H/ACA ribonucleoprotein complex subunit NHP2 (NHP2) in Saccharomyces cerevisiae [P32495]

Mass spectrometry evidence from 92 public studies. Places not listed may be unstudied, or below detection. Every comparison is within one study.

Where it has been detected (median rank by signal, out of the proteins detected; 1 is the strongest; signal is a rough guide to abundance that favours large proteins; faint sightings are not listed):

- cultured cells [no. 640 of 3000 (81 studies, middle half 500 to 920)]
- colonies [no. 1100 of 2500 (1 study)]
- meiotic cells [no. 1800 of 2600 (1 study)]

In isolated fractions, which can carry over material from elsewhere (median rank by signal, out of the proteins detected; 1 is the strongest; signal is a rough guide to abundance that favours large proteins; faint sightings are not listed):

- cultured cells, 24,000 g pellet [no. 150 of 3400 (1 study)]
- cultured cells, 12,000 g pellet [no. 150 of 3600 (1 study)]
- cultured cells, 78,000 g pellet [no. 160 of 2800 (1 study)]
- cultured cells, 6,000 g pellet [no. 230 of 4000 (1 study)]
- cultured cells, nucleus [no. 280 of 3400 (2 studies, 240 to 320)]
- cultured cells, ER membranes, Rtn1 immunoisolation [no. 220 of 1600 (1 study)]
- cultured cells, 1,000 g pellet [no. 350 of 3900 (1 study)]
- cultured cells, vacuoles [no. 270 of 2000 (1 study)]
- cultured cells, 3,000 g pellet [no. 440 of 3900 (1 study)]
- cultured cells, crude membranes [no. 430 of 3500 (1 study)]
- cultured cells, pellet fraction (high molecular weight complexes) [no. 230 of 830 (1 study)]
- cultured cells, mitochondria [no. 500 of 3500 (2 studies, 460 to 550)]
- cultured cells, cytosol [no. 500 of 2600 (1 study)]
- cultured cells, insoluble fraction [no. 590 of 2800 (1 study)]
- cultured cells, chromatin [no. 720 of 4300 (2 studies, 280 to 1200)]
- cultured cells, soluble fraction [no. 580 of 2700 (1 study)]
- cultured cells, carbonate-washed membranes [no. 650 of 2900 (1 study)]

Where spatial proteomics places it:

- nucleus [yeast cells]

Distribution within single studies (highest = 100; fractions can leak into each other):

- fractions of cultured cells: ER membranes, Rtn1 immunoisolation 100, crude membranes 29, carbonate-washed membranes 22, whole 13
- fractions of cultured cells: 24,000 g pellet 100, 78,000 g pellet 87, 12,000 g pellet 74, 6,000 g pellet 54, down to cytosol 18

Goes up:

- 2 h recovery vs YPE growth, wild type — Saccharomyces cerevisiae cells — 1.6x (n=3)

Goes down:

- tunicamycin (4 h) vs untreated — wild-type Saccharomyces cerevisiae cells grown in SCD medium — 2x (n=4)
- tunicamycin (4 h) vs untreated, in rpn4 deletion cells — wild-type Saccharomyces cerevisiae cells grown in SCD medium — 1.8x (n=4)
- 42 °C for 30 min then recovery at 25 °C vs 25 °C — soluble fraction of Saccharomyces cerevisiae cultures — 1.8x (n=3)
- Zeocin vs untreated, in wild-type cells — chromatin fraction of alpha-factor G1-arrested Saccharomyces cerevisiae cells — 2.8x (n=3)
- 42 °C for 60 min vs 25 °C, Hsf1-depleted Msn2/4-deleted cells — Saccharomyces cerevisiae cells — 3.3x (n=3)
- 37 °C for 60 min vs 25 °C, Hsf1-depleted Msn2/4-deleted cells — Saccharomyces cerevisiae cells — 1.7x (n=3)
- desiccated and rehydrated soluble fraction vs total lysate — clarified lysate of Saccharomyces cerevisiae BY4742 cells from log-phase culture — 1.6x (n=3)
- 8 mM DTT (2 h) vs untreated — whole-cell homogenate of Saccharomyces cerevisiae (strain SSY122) cells grown in SCD medium — 1.6x (n=3)
- 2 ug/ml tunicamycin (3 h) vs untreated — whole-cell homogenate of Saccharomyces cerevisiae (strain SSY122) cells grown in SCD medium — 1.5x (n=3)
- ethanol vs glucose as carbon source, wild type — Saccharomyces cerevisiae cells — 2x (n=4)
- oleate vs glucose as carbon source — whole cells of Saccharomyces cerevisiae strain BY4741 — 2.2x (n=4)
- prior heat shock vs no heat shock, 1 h glucose starvation with antimycin A — haploid Saccharomyces cerevisiae cells grown in SCD medium — 1.5x (n=4)
- 37 °C vs 23 °C in wild type — mitochondria isolated from Saccharomyces cerevisiae YPH499 cells — 2.5x (n=4)

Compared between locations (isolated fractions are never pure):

- pellet vs supernatant fraction, unstressed — high-speed sedimentation fractions of cross-linked lysate of Saccharomyces cerevisiae cells expressing Myc-tagged Tpk3 — quantified only in pellet unstressed (n=3)
- Elo3-isolated ER membranes vs whole cell lysate — Saccharomyces cerevisiae cells expressing Elo3 bait grown in SCD complete medium — 3.1x lower (n=3)
- Rtn1-isolated ER membranes vs whole cell lysate — Saccharomyces cerevisiae cells expressing Rtn1 bait grown in SCD complete medium — 3.5x lower (n=3)